Title: ATP2A2, Calcium-transporting ATPase in Equus caballus

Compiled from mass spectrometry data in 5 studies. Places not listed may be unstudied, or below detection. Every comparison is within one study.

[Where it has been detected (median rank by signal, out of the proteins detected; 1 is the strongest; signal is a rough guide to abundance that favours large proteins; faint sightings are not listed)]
• right ventricle; #19 of 4600 (1 study)
• right atrium; #92 of 3900 (2 studies, 17 to 170)
• left ventricle; #100 of 3600 (2 studies, 18 to 190)
• left atrium; #110 of 3100 (3 studies, 16 to 150)
• myofibroblasts; #440 of 3200 (1 study)
• deep digital flexor tendon; #1400 of 3900 (1 study)
• common digital extensor tendon; #1400 of 3800 (1 study)
• superficial digital flexor tendon; #1500 of 4600 (1 study)